Title: 6-pyruvoyl tetrahydrobiopterin synthase (Pts), Mus musculus

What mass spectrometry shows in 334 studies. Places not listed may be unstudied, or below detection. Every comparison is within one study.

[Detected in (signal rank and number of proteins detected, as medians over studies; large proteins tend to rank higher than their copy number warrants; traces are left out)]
- adipose tissue: rank 800 of 6500 (1 study)
- pancreatic islets: rank 1200 of 7200 (4 studies, 880 to 2300)
- peritoneal macrophages: rank 1200 of 6800 (1 study)
- intestine: rank 1300 of 7600 (3 studies, 1100 to 1900)
- jejunum: rank 1400 of 7600 (2 studies, 1200 to 1500)
- cecal contents (microbial community with Mus musculus): rank 680 of 1800 (1 study)
- leukemia stem cells: rank 1400 of 6100 (2 studies, 920 to 1900)
- nucleus pulposus: rank 1200 of 4300 (1 study)
- bone marrow inflammatory monocytes: rank 1500 of 6700 (1 study)
- marginal zone B cells: rank 1300 of 4900 (1 study)
- splenic marginal zone B cells: rank 1300 of 4900 (1 study)
- cortex: rank 1600 of 6700 (1 study)
- microglia: rank 1600 of 6000 (7 studies, 1100 to 2100)
- hypothalamus: rank 1600 of 6200 (6 studies, 730 to 4100)
- subcutaneous white adipose tissue: rank 1600 of 6100 (3 studies, 1400 to 2800)
- splenic red pulp macrophages: rank 1700 of 6400 (1 study)
- late 2-cell embryo: rank 1500 of 5200 (2 studies, 1500 to 1600)
- peritoneal exudate cells: rank 1500 of 4700 (1 study)
- distal colon: rank 1700 of 6000 (1 study)
- cultured microglia: rank 1800 of 7000 (1 study)
- left ventricle: rank 1500 of 4800 (5 studies, 1100 to 2100)
- nucleus accumbens: rank 1600 of 5400 (1 study)
- primary myoblasts: rank 1800 of 6000 (1 study)
- mast cells: rank 1900 of 6600 (1 study)
- quadriceps muscle: rank 1500 of 4000 (1 study)
- visceral adipose tissue: rank 1900 of 6300 (2 studies, 660 to 3100)
- brown adipose tissue: rank 1600 of 4600 (7 studies, 710 to 2700)
- proximal colon: rank 1900 of 5900 (1 study)
- right ventricle: rank 1700 of 4900 (3 studies, 1400 to 2300)
- late 1-cell embryo: rank 1800 of 5200 (2 studies, 1600 to 2000)
- MII oocytes: rank 1800 of 5200 (2 studies, 1600 to 2000)
- peripheral nerve: rank 1300 of 2900 (1 study)
- epididymal white adipose tissue: rank 1700 of 4800 (5 studies, 820 to 2800)
- lung neutrophils: rank 1600 of 4000 (2 studies)
- subcutaneous adipose tissue: rank 2000 of 6200 (2 studies, 810 to 3200)
- kidney: rank 1800 of 5200 (21 studies, middle half 1700 to 2700)
- muscle: rank 1500 of 3500 (1 study)
- saliva: rank 1300 of 2700 (1 study)
- activated splenocytes: rank 1800 of 5000 (1 study)
- morula: rank 1700 of 4300 (2 studies, 1700 to 1800)
- ileum: rank 2100 of 6100 (1 study)
- blood plasma: rank 1300 of 2400 (1 study)
- gonadal white adipocytes: rank 2300 of 7600 (1 study)
- peritoneal mast cells: rank 1800 of 4700 (1 study)
- heart infarct border zone: rank 1400 of 2900 (1 study)
- cortical thymic epithelial cells: rank 1500 of 2900 (1 study)
- preosteoclasts: rank 2100 of 5600 (1 study)
- ovary: rank 2300 of 6900 (2 studies, 1500 to 3200)
- cerebellum: rank 2200 of 6000 (5 studies, 1200 to 3600)
- cerebrospinal fluid: rank 1200 of 1800 (1 study)
- lens fiber cells: rank 1400 of 2300 (1 study)
- right atrium: rank 2100 of 5500 (2 studies, 1900 to 2400)
- forearm bone: rank 2300 of 6400 (1 study)
- gonadal adipose tissue: rank 2300 of 6400 (1 study)
- spleen: rank 2500 of 6800 (10 studies, middle half 2000 to 2700)
- femur: rank 2400 of 6200 (1 study)
- heart: rank 2000 of 4400 (19 studies, middle half 1400 to 2300)
- immortalized bone marrow-derived macrophages: rank 1800 of 3500 (3 studies, 1700 to 3400)
- liver: rank 2200 of 5300 (51 studies, middle half 1900 to 2600)
- BV-2 cells: rank 2800 of 8100 (1 study)
- retina: rank 2300 of 5400 (6 studies, 1500 to 4500)
- cortical cultures: rank 2100 of 4200 (1 study)
- glomerulus: rank 2300 of 5100 (4 studies, 1500 to 2900)
- prostate: rank 1800 of 3100 (2 studies)
- natural killer cells: rank 2200 of 4600 (2 studies, 1800 to 2500)
- pelvis: rank 2500 of 6100 (1 study)
- glomeruli: rank 3200 of 9700 (1 study)
- B cells: rank 2700 of 6800 (2 studies, 2500 to 2800)
- striatum: rank 2400 of 5400 (6 studies, 2100 to 5700)
- lung: rank 2600 of 6300 (13 studies, middle half 1900 to 3000)
- midbrain: rank 2300 of 5100 (1 study)
- CD8+ T cells: rank 2700 of 6800 (5 studies, 1400 to 4000)
- cortical cultures (Mus musculus with Human alphaherpesvirus 1): rank 2100 of 4100 (1 study)
- kidney tubules: rank 2600 of 6100 (2 studies, 2500 to 2600)
- preMegE bone marrow progenitors: rank 2200 of 4200 (1 study)
- brain: rank 2500 of 5800 (26 studies, middle half 2100 to 3400)
- alveolar macrophages: rank 2100 of 4000 (1 study)
- left atrium: rank 2500 of 5300 (2 studies, 2100 to 2800)
- oocytes and preimplantation embryos: rank 1700 of 2600 (1 study)
- calvaria: rank 2300 of 4600 (1 study)
- neural retina: rank 2700 of 6200 (2 studies, 2100 to 3300)
- sciatic nerve: rank 2800 of 6400 (5 studies, 1500 to 4000)
- C2C12 myotubes: rank 2500 of 5300 (2 studies, 1400 to 3700)
- lineage-negative bone marrow cells: rank 2200 of 4000 (1 study)
- B16 cells: rank 2600 of 5600 (1 study)
- kidney glomerulus: rank 3300 of 8800 (1 study)
- hematopoietic progenitor cells: rank 2900 of 6600 (1 study)
- forebrain: rank 3100 of 7600 (1 study)
- dentate gyrus granule cell layer: rank 2200 of 3700 (1 study)
- hippocampus: rank 2700 of 5400 (20 studies, middle half 2000 to 3000)
- reprogrammed hepatocytes: rank 2200 of 3800 (1 study)
- calvarial osteoblasts: rank 2500 of 4800 (1 study)
- macrophages: rank 2700 of 5500 (2 studies, 2300 to 3100)
- colon: rank 3300 of 8200 (4 studies, 1600 to 4100)
- thymus: rank 3300 of 7900 (2 studies, 3100 to 3400)
- hippocampal CA pyramidal cell layer: rank 2300 of 3800 (1 study)
- Hoxb8-derived macrophages: rank 2700 of 5100 (2 studies, 1900 to 3400)
- astrocytes: rank 3100 of 6800 (2 studies, 1400 to 4800)
- aorta: rank 2400 of 4200 (2 studies, 2100 to 2700)
- thoracic aorta: rank 3400 of 7900 (1 study)
- bone marrow-derived macrophages: rank 3000 of 6300 (6 studies, 2200 to 4400)
- pancreatic epithelial cells: rank 2800 of 5400 (1 study)
- full-grown oocytes: rank 2200 of 3400 (1 study)
- spleen B cells: rank 3000 of 5900 (2 studies, 2600 to 3300)
- blood myeloid cells: rank 3000 of 6000 (1 study)
- bone marrow neutrophils: rank 2600 of 4200 (1 study)
- heart left ventricle: rank 2700 of 4600 (2 studies, 2000 to 3300)
- AML cells: rank 3000 of 5600 (1 study)
- hepatocytes: rank 2900 of 5300 (2 studies, 1200 to 4600)
- IMG microglial cells: rank 3500 of 7700 (2 studies, 3300 to 3800)
- Hoxb8-derived neutrophils: rank 2500 of 3900 (1 study)
- CD4+ T cells: rank 3400 of 7100 (7 studies, 1400 to 4600)
- oocytes: rank 2500 of 3600 (2 studies, 2400 to 2500)
- preCFU-E bone marrow progenitors: rank 2700 of 4400 (1 study)
- embryo head: rank 3600 of 7400 (1 study)
- skin fibroblasts: rank 3000 of 5400 (1 study)
- cerebral cortex: rank 3500 of 6900 (6 studies, 2800 to 5300)
- dorsal root ganglion: rank 3900 of 8800 (2 studies, 3500 to 4400)
- pancreatic cancer organoids: rank 3000 of 5100 (1 study)
- bone marrow pro/pre-B cells: rank 2800 of 4200 (1 study)
- activated B cells: rank 3800 of 7800 (2 studies, 3400 to 4100)
- cecum: rank 2800 of 4200 (1 study)
- paw skin: rank 3700 of 6900 (2 studies, 3100 to 4200)
- small intestine epithelium: rank 3100 of 4900 (1 study)
- Hoxb8 progenitor cells: rank 3100 of 4800 (1 study)
- thalamus: rank 4200 of 8800 (1 study)
- small intestine: rank 3200 of 5200 (1 study)
- lymph node T cells: rank 3800 of 7000 (1 study)
- RAW264.7 cells: rank 3300 of 5300 (3 studies, 3100 to 3400)
- liver sinusoidal endothelial cells: rank 3700 of 6500 (1 study)
- naive CD8+ T cells: rank 3200 of 4700 (2 studies, 2900 to 3400)
- γδT17 cells: rank 3600 of 6100 (1 study)
- prefrontal cortex: rank 3700 of 6400 (1 study)
- Th2 cells: rank 4000 of 7200 (2 studies, 3200 to 4700)
- stomach: rank 4200 of 7700 (3 studies, 2100 to 4400)
- cancer-associated fibroblasts: rank 3600 of 5500 (1 study)
- testis: rank 4400 of 8400 (3 studies, 4000 to 4800)
- immortalized macrophages: rank 3400 of 4900 (1 study)
- intestinal epithelial cells: rank 4100 of 7300 (1 study)
- blood progenitor cells: rank 4500 of 8300 (1 study)
- embryonic fibroblasts: rank 4600 of 8500 (4 studies, 4200 to 6100)
- colon epithelial cells: rank 4400 of 7300 (2 studies, 4200 to 4700)
- large intestine: rank 4500 of 7300 (1 study)
- T cells: rank 4200 of 6100 (3 studies, 2500 to 4700)
- C2C12 cells: rank 4600 of 7200 (1 study)
- spermatocytes: rank 4800 of 7000 (1 study)
- lung fibroblasts: rank 4800 of 7100 (1 study)
- posterior presomitic mesoderm: rank 5300 of 7800 (1 study)
- anterior presomitic mesoderm: rank 5500 of 7800 (1 study)

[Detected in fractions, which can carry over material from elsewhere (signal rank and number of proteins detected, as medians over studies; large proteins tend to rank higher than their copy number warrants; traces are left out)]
- bone marrow neutrophils, neutrophil extracellular traps: rank 600 of 4600 (1 study)
- bone marrow neutrophils, neutrophil extracellular traps (Mus musculus with SFTS virus): rank 810 of 4200 (1 study)
- bone marrow, cytoplasm: rank 1100 of 7300 (1 study)
- hippocampus, cytosol: rank 1800 of 7800 (1 study)
- gonadal white adipocytes, culture medium: rank 1800 of 6900 (1 study)
- brain microvessels, microvascular fragments: rank 2200 of 9100 (1 study)
- cerebral cortex, cytosol: rank 2400 of 8200 (1 study)

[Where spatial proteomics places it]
- cytoplasm: liver

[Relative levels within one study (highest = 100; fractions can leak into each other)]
- late 2-cell embryo 100, 4-cell embryo 97, late 1-cell embryo 92, MII oocytes 90, down to blastocyst 35
- microglia 100, cultured microglia 39, BV-2 cells 21
- heart 100, gonadal adipose tissue 97, subcutaneous white adipose tissue 75, kidney 63, down to liver 36
- fractions of neural stem cells: cytosol 100, whole 46, nucleus 6

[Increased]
- secreted proteins in concentrated culture supernatant of mouse 9091 pancreatic cancer cells | trametinib plus nintedanib (3 days) vs untreated | 3.1x (n=3)
- secreted proteins in concentrated culture supernatant of mouse 9091 pancreatic cancer cells | trametinib plus nintedanib (7 days) vs untreated | 4x (n=3)
- mouse Ba/F3 pro-B cells expressing JAK2 V617F | Ybx1 shRNA knockdown vs non-targeting shRNA | 1.6x (n=4)
- mouse Ba/F3 cells expressing FLT3-ITD with the insertion in the tyrosine kinase domain | quizartinib (24 h) vs untreated | 1.8x (n=4)
- single pre-implantation mouse embryos | FOXO inhibitor vs none, both with L-carnitine under mTOR inhibitor for 5 days | 2.1x (n=5)
- mini-gut organoids grown from mouse Lgr5+ intestinal stem cells in Matrigel | differentiated enterocyte-like state (Wnt inhibition with IWP-2) vs crypt-like state (Wnt stimulation with CHIR99021) | 1.7x (n=3)
- mini-gut organoids grown in Matrigel from mouse Lgr5+ intestinal stem cells | differentiated (Wnt inhibition, IWP-2) vs crypt-like (Wnt stimulation, CHIR99021) | 1.7x (n=3)
- kidney of C57BL/6J mice | 4 weeks vs 1 week of age | 1.6x (n=10)
- liver tissue of adult male C57BL/6N mice on a high-fat diet vs liver tissue of adult male C57BL/6N mice on a chow diet | high-fat diet vs chow diet, both vehicle-treated | 1.5x (n=3)
- quiescent primary lung fibroblasts from mice, grown to confluence in culture | 450 mOsm/l medium vs 350 mOsm/l control, both at 37 °C | 1.4x (n=2)

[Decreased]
- splenic CD23+ B cells from mice, purified and stimulated in vitro | TLR9 ligand added vs none, in wild-type B cells stimulated with anti-IgM and anti-CD40 | 1.9x (n=4)
- splenic CD23+ B cells from mice, purified and stimulated in vitro | TLR9 ligand added vs none, in Rock1 knockout B cells stimulated with anti-IgM and anti-CD40 | 1.7x (n=4)
- B cells purified from lymph nodes of adult C57BL/6 mice | anti-CD40 + IL-4 (40 h) vs naive | 1.7x (n=3)
- B cells purified from lymph nodes of adult C57BL/6 mice | anti-IgM + anti-CD40 (40 h) vs naive | 1.6x (n=3)
- B cells purified from lymph nodes of adult C57BL/6 mice | anti-IgM + anti-CD40 + IL-4 (40 h) vs naive | 2x (n=3)
- B cells purified from lymph nodes of adult C57BL/6 mice | anti-IgM + IL-4 (40 h) vs naive | 1.9x (n=3)
- sorted CD45-intermediate B220-intermediate IgM-negative pro- and pre-B cell precursors from bone marrow of mice | leukemia with heterozygous mutant IL7R vs control pro/pre-B cells | 1.5x (n=3)
- primary CD4+ T cells from mice transduced with an empty vector | CD3/CD28 activation for 24 h vs non-stimulated, empty vector | 1.8x (n=4)
- primary CD4+ T cells from mice transduced with an empty vector | CD3/CD28 activation for 48 h vs non-stimulated, empty vector | 2.4x (n=4)
- CD8+ T cells from wild-type mice | CD3/CD28 stimulation for 48 h vs not stimulated, Foxk1 knockout | 2.7x (n=4)
- epididymal visceral white adipose tissue of mice | 8 weeks high-fat diet vs 8 weeks regular chow | 4.1x (n=5)
- epididymal visceral white adipose tissue of mice | 4 weeks high-fat diet then 4 weeks chow vs 8 weeks regular chow | 3x (n=5)
- immortalized bone-marrow-derived macrophages from mice | Pam3CSK4 priming then transfected lipid IVa vs untreated | 2.4x (n=3)
- kidney of adult mice | unilateral ureteral obstruction vs sham operation | 1.6x (n=5)
- liver of male C57BL/6 mice | CCl4 vs olive oil control | 1.4x (n=3)
- liver of mice | long-acting glucagon analogue vs vehicle, wild type on high-fat diet | 1.6x (n=4)
- CD11b-positive microglia isolated from cerebrum of mice | APP NL-G-F knock-in vs wild type, 12 months old | 1.9x (n=3)
- primary hepatocytes isolated from liver of adult male C57BL/6NTac mice and 2D-cultured vs liver of adult male C57BL/6NTac mice | 24 h 2D culture of primary hepatocytes vs whole liver | 2x (n=8)
- right ventricle of mice | Pkp2 conditional knockout vs control | 1.4x (n=5)
- murine T cells | hypoxia vs normoxia, wild type | 4.2x (n=4)

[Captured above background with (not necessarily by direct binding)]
- immunoprecipitates from mouse hippocampus extract | anti-α5 IP vs anti-Gria2/3 control IP | 2.8x (n=4)

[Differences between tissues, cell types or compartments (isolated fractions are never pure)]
- Mus musculus | dorsal spinal cord vs dorsal root ganglia | 1.5x higher (n=6)
- Mus musculus | kidney vs brain | 1.7x higher (n=2)
- mouse neural stem cells | nucleus vs whole cell input | 7.8x lower (n=4)
- mouse neural stem cells | nucleus vs cytosol | 17x lower (n=4)
- Mus musculus | pDC vs cDC2 | 1.9x higher (n=4)
- Mus musculus | preCFU-E vs preMegE, both wild type | 1.6x lower (n=3)
- Mus musculus | thymus vs spleen | 1.9x lower (n=3)

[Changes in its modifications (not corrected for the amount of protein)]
- S27 phosphorylation (Q9R1Z7): mouse Ba/F3 pro-B cells expressing JAK2 | JAK2 V617F vs wild-type JAK2, both untreated | quantified only in WT untreated (n=4)
- S27 phosphorylation (Q9R1Z7): mouse Ba/F3 pro-B cells expressing JAK2 | EPO vs untreated, wild-type JAK2 | 1.9x higher (n=4)
- S27 phosphorylation (Q9R1Z7): mouse Ba/F3 cells expressing FLT3-ITD with the insertion in the juxtamembrane domain | quizartinib (24 h) vs untreated | 2.2x higher (n=4)
- S27 phosphorylation (Q9R1Z7): liver of mice | long-acting glucagon analogue vs vehicle, chow diet | 1.8x lower (n=4)